## FILIP1 (Filamin-A-interacting protein 1) in Homo sapiens [Q7Z7B0]

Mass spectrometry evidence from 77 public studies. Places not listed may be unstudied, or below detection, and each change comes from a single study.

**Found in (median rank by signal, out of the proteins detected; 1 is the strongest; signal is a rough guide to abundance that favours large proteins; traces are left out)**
hCMEC/D3 cells — rank 750 of 3200 (1 study)
dorsolateral prefrontal cortex — rank 710 of 2800 (1 study)
right atrium — rank 1100 of 5200 (2 studies, 600 to 1600)
endothelial colony forming cells — rank 1400 of 8300 (1 study)
heart left ventricle — rank 1100 of 4300 (4 studies, 310 to 2000)
cardiac microtissues — rank 940 of 2800 (1 study)
A549-hACE2 cells (Homo sapiens with Severe acute respiratory syndrome coronavirus 2) — rank 1500 of 6700 (1 study)
A549-hACE2 cells — rank 1600 of 6700 (1 study)
interventricular septum — rank 1500 of 5400 (1 study)
renal proximal tubular epithelial cells — rank 1700 of 6400 (1 study)
thoracic aorta — rank 1800 of 6800 (1 study)
left ventricle — rank 1500 of 5000 (5 studies, 1400 to 2000)
iPSC-derived cardiomyocytes — rank 1500 of 4600 (6 studies, 690 to 4200)
left atrium — rank 1600 of 5300 (1 study)
renal proximal tubular epithelial cells (Homo sapiens with BK polyomavirus) — rank 1900 of 6400 (1 study)
iPSC-derived cardioids — rank 1600 of 4600 (1 study)
cardiac organoids — rank 1800 of 5200 (2 studies, 1300 to 2300)
right atrial appendage — rank 1700 of 3900 (1 study)
RMG-1 cells — rank 1400 of 2500 (1 study)
skeletal muscle fibers — rank 1400 of 2400 (2 studies, 1100 to 1700)
myotubes — rank 2200 of 4800 (1 study)
stem cell-derived cardiomyocyte aggregates — rank 2000 of 4000 (1 study)
cardiac endothelial cells — rank 2900 of 8400 (1 study)
myocardium — rank 1700 of 2800 (1 study)
NCI-H2030 cells — rank 2900 of 7900 (1 study)
heart — rank 2200 of 4300 (2 studies, 2200 to 2300)
ovarian tumor — rank 3200 of 8900 (1 study)
iPSC-derived cardiac cells — rank 3100 of 6800 (1 study)
soleus muscle — rank 2300 of 3600 (1 study)
blood outgrowth endothelial cells — rank 3600 of 8300 (1 study)
hepatocytes — rank 2900 of 5100 (1 study)
skeletal muscle — rank 2600 of 4200 (3 studies, 2200 to 2800)
iPSC-derived retinal pigment epithelium — rank 3600 of 7600 (1 study)
lung endothelial cells — rank 4000 of 8500 (1 study)
HMy2.C1R cells — rank 3900 of 7700 (1 study)
EBC-1 cells — rank 3900 of 7100 (1 study)
NCI-H1975 cells — rank 4200 of 7900 (1 study)
PC-3 cells — rank 3900 of 7000 (2 studies, 2600 to 5300)
kidney endothelial cells — rank 4300 of 8500 (1 study)
brain endothelial cells — rank 4400 of 8500 (1 study)
A549 cells (Homo sapiens with Simian adenovirus Y25 with Severe acute respiratory syndrome coronavirus 2) — rank 3900 of 6400 (1 study)
liver endothelial cells — rank 4500 of 8400 (1 study)
A431 cells — rank 4400 of 7900 (1 study)
SH-SY5Y cells — rank 4600 of 8600 (4 studies, 4600 to 6500)
K562 cells — rank 4400 of 7500 (1 study)
HUVEC — rank 4800 of 8500 (1 study)
SW480 cells — rank 4700 of 7500 (2 studies, 3700 to 5600)
Mast97 cells — rank 5000 of 8700 (1 study)
aortic endothelial cells — rank 5100 of 8600 (1 study)
T-REx-293 cells — rank 5300 of 8900 (1 study)
KCNR cells — rank 5200 of 8700 (1 study)
MAST109 cells — rank 5200 of 8700 (1 study)
embryoid bodies — rank 5400 of 9000 (1 study)
lentoid bodies — rank 5400 of 8700 (1 study)
SK-MEL-2 cells — rank 5300 of 8000 (1 study)
LS180 cells — rank 7000 of 11000 (1 study)

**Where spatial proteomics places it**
microtubule cytoskeleton — HEK293 cells

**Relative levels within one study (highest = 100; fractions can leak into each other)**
prostate cancer cell lines 100, ovary cancer cell lines 30, liver cancer cell lines 24, stomach cancer cell lines 23, down to thyroid cancer cells 12
MDA-MB-157 cells 100, SUM149PT cells 41, HCC1143 cells 41, HCC1419 cells 37, down to T47D cells 27
NCI-H2030 cells 100, K562 cells 71, NCI-H1975 cells 45, A431 cells 39, down to SK-MEL-2 cells 22
GIN31 cells membranes 100, GIN8 cells membranes 59, GIN28 cells membranes 22

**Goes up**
human ASC/TERT1 adipose-derived mesenchymal stem cells carrying an empty vector | osteogenic induction for 14 days vs growth medium (day 0), mock control cells | 2.7x (n=3)
embryoid bodies differentiated from human H9 embryonic stem cells vs human H9 embryonic stem cells | embryoid body differentiation vs undifferentiated stem cells | 1.7x (n=3)
human HEK293 cells | ATP5F1B knockout vs wild type | quantified only in ATP5F1B KO (n=3)
human iPSC-derived cardiomyocytes | day 60 vs day 5 of maturation, wild type | 44x (n=3)
human iPSC-derived cardiomyocytes | day 60 vs day 5 of maturation, cTnC D65A mutant | 6.8x (n=3)
human iPSC-derived endothelial cells vs human induced pluripotent stem cells | iPSC-derived endothelial cells (day 21) vs undifferentiated iPSCs | 5.5x (n=3)
immortalized human KM155C25 skeletal muscle satellite cells | differentiation day 2 (48 h) vs proliferating myoblasts (day -1) | 2x (n=3)
immortalized human KM155C25 skeletal muscle satellite cells | differentiation day 3 (72 h) vs proliferating myoblasts (day -1) | 4.2x (n=3)
immortalized human KM155C25 skeletal muscle satellite cells | differentiation day 4 (96 h) vs proliferating myoblasts (day -1) | 5.6x (n=3)
human MO3.13 oligodendroglial cell line | PMA (96 h) vs untreated | quantified only in PMA 96 h (n=3)
chromatin-enriched fraction of human H9 naive pluripotent stem cells | DNMT3L knockout vs wild type | 1.9x (n=3)
in vitro differentiated human SGBS adipocytes | 10 µM TBBPA vs DMSO (8 days) | 1.7x (n=4)

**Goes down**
early-stage non-small cell lung cancer tumours | large cell carcinoma vs adenocarcinoma | 1.4x (n=22)
early-stage non-small cell lung cancer tumours | large cell neuroendocrine carcinoma vs adenocarcinoma | 1.6x (n=10)
primary human myotubes differentiated in culture from skeletal muscle myoblasts in serum-free medium | IGF1 supplementation vs none, day 3 of differentiation | 1.5x (n=4)
human NCI-H1944 lung adenocarcinoma cells | IFN-γ (24 h) vs no IFN-γ, both with negative control siRNA | 1.4x (n=3)
human NCI-H1944 lung adenocarcinoma cells | IFN-γ (48 h) vs no IFN-γ, both with negative control siRNA | 1.7x (n=3)
human NCI-H1944 lung adenocarcinoma cells | IFN-γ (24 h) vs no IFN-γ, both with PTP4A1 siRNA | 1.4x (n=3)
human NCI-H1944 lung adenocarcinoma cells | IFN-γ (48 h) vs no IFN-γ, both with PTP4A1 siRNA | 1.8x (n=3)
human induced pluripotent stem cell-derived retinal pigment epithelium monolayers | 48 h after enzymatic dissociation vs undissociated monolayer | 1.7x (n=3)
in vitro differentiated human SGBS adipocytes | 10 µM TCBPS vs DMSO (8 days) | 1.7x (n=4)

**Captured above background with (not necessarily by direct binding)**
streptavidin bead pull-downs from lysates of differentiated human KM571 muscle cells | tcDNA phosphorothioate SSO pull-down vs beads alone | quantified only in tcDNA SSO (n=3)
streptavidin bead pull-downs from lysates of differentiated human KM571 muscle cells | tcDNA TSB-C1 pull-down vs beads alone | quantified only in tcDNA TSB-C1 (n=3)
streptavidin bead pull-downs from lysates of differentiated human KM571 muscle cells | tcDNA TSB-T3 pull-down vs beads alone | quantified only in tcDNA TSB-T3 (n=3)

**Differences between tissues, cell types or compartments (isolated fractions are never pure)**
Homo sapiens | blood outgrowth endothelial cells vs umbilical vein endothelial cells, both untreated | 1.6x higher (n=3)
Homo sapiens | hepatic stellate cells vs hepatocytes | 7.3x lower (n=3)
Homo sapiens | PC3 vs 22RV1 cells, both vehicle controls in full medium | 2.2x lower (n=2)

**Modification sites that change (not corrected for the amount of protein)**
S827 phosphorylation (Q7Z7B0): left ventricle myocardium of adult humans | advanced heart failure vs non-failing control | 1.6x lower (n=8)